**atp5f1a.S, ATP synthase subunit alpha in Xenopus laevis**

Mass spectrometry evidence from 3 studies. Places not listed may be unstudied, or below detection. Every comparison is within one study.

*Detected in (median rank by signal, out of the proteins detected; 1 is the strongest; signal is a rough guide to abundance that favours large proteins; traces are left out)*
* animal cap blastomeres — rank 23 of 740 (1 study)
* blastomeres — rank 69 of 100 (1 study)
* oocytes — rank 580 of 5100 (1 study)